Title: Oryza sativa Os06g0663800 (peptidylprolyl isomerase)

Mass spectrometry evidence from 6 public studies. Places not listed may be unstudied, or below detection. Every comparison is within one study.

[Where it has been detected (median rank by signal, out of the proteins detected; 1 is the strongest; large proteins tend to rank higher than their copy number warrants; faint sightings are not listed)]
shoot (Oryza sativa with Rhizoctonia solani) [no. 930 of 4300 (1 study)]
shoot [no. 940 of 4300 (1 study)]
leaf [no. 1300 of 7700 (4 studies, 580 to 4400)]
seedling [no. 1800 of 4200 (1 study)]